Title: Oryza sativa TPR2, Protein TOPLESS-RELATED PROTEIN 2

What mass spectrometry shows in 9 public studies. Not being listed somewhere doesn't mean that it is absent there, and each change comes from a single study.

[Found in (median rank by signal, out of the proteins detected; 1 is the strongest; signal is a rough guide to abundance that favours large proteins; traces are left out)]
- seedling — #460 of 4200 (1 study)
- leaf — #770 of 6800 (6 studies, 350 to 1600)
- seed — #1000 of 6000 (1 study)
- shoot — #1100 of 4300 (1 study)
- shoot (Oryza sativa with Rhizoctonia solani) — #1200 of 4300 (1 study)
- cultured cells — #840 of 1900 (1 study)
- leaf (Oryza sativa with Magnaporthe oryzae) — #1000 of 2300 (1 study)